# PC 18:1_22:2

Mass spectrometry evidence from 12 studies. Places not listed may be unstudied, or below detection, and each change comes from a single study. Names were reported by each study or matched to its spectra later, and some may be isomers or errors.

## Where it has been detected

* A549 cells (Homo sapiens): 2 studies
* MIA PaCa-2 cells (Homo sapiens): 2 studies
* 1771 cells (Canis lupus familiaris): 1 study
* 17CM98 cells (Canis lupus familiaris): 1 study
* Abram cells (Canis lupus familiaris): 1 study
* Angus cells (Canis lupus familiaris): 1 study
* Bliley cells (Canis lupus familiaris): 1 study
* C2 cells (Canis lupus familiaris): 1 study
* CML10C2 cells (Canis lupus familiaris): 1 study
* CML6M cells (Canis lupus familiaris): 1 study
* CMT12 cells (Canis lupus familiaris): 1 study
* CMT27 cells (Canis lupus familiaris): 1 study
* CTAC cells (Canis lupus familiaris): 1 study
* Cindy-HSA cells (Canis lupus familiaris): 1 study
* D17 cells (Canis lupus familiaris): 1 study
* DH82 cells (Canis lupus familiaris): 1 study
* Den-HSA cells (Canis lupus familiaris): 1 study
* Gracie cells (Canis lupus familiaris): 1 study
* HMPOS cells (Canis lupus familiaris): 1 study
* Jones cells (Canis lupus familiaris): 1 study
* McKinley cells (Canis lupus familiaris): 1 study
* Moresco cells (Canis lupus familiaris): 1 study
* Nike cells (Canis lupus familiaris): 1 study
* OS24 cells (Canis lupus familiaris): 1 study
* OSA8 cells (Canis lupus familiaris): 1 study
* PARKS cells (Canis lupus familiaris): 1 study
* SB cells (Canis lupus familiaris): 1 study
* STSA-1 cells (Canis lupus familiaris): 1 study
* Tyler1 cells (Canis lupus familiaris): 1 study
* Tyler2 cells (Canis lupus familiaris): 1 study
* Yamane cells (Canis lupus familiaris): 1 study
* iPSC-derived cardiomyocytes (Homo sapiens): 1 study
* dedifferentiated liposarcoma cells (Homo sapiens): 1 study
* MDA-MB-231 cells (Homo sapiens): 1 study
* A549 cells (Homo sapiens with Rickettsia parkeri): 1 study
* MCF-7 cells (Homo sapiens): 1 study
* T-47D cells (Homo sapiens): 1 study
* PANC-1 cells (Homo sapiens): 1 study
* RCC4 cells (Homo sapiens): 1 study
* bone marrow-derived macrophages (Mus musculus): 1 study
* white adipose tissue (Myotis lucifugus): 1 study

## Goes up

* human MiaPaCa2 pancreatic cancer cells; gemcitabine-resistant vs control: 1.6-fold (n=3)

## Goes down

* human MCF-7 breast cancer cells; giredestrant (1 nM, 7 days) vs DMSO: 2.2-fold (n=4)
* human MCF-7 breast cancer cells; giredestrant plus palbociclib (7 days) vs DMSO: 1.7-fold (n=4)
* human T-47D breast cancer cells; giredestrant plus palbociclib (7 days) vs DMSO: 2.1-fold (n=4)